UCK2 (Uridine-cytidine kinase), Gallus gallus

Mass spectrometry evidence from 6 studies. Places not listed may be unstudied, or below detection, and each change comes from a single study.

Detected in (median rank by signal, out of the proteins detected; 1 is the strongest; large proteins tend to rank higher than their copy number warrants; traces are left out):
• DT40 cells  no. 2200 of 5100 (2 studies, 1800 to 2600)
• embryonic fibroblasts  no. 1500 of 2300 (1 study)
• midbrain  no. 3700 of 5800 (1 study)

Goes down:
• day 6 vs day 1 of chondrogenic culture — chondrogenic micromass cultures from chicken embryonic limb bud chondroprogenitor cells — 3.5-fold (n=3)

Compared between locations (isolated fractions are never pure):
• migrasomes (collagen) vs cell body — Gallus gallus embryo cells — 3.4-fold lower (n=3)
• migrasomes (trypsin) vs cell body — Gallus gallus embryo cells — 2.3-fold lower (n=2)